== Peroxidase (ZEAMMB73_Zm00001d052336) in Zea mays ==

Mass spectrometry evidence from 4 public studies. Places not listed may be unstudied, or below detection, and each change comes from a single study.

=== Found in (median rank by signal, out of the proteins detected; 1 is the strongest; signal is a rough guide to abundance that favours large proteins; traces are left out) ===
leaf: no. 310 of 1700 (1 study)
root: no. 830 of 2200 (3 studies, 610 to 1000)

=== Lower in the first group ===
leaves of drought-sensitive popcorn inbred line L61 (Zea mays var. everta) | water stress vs well-watered | 11× (n=3)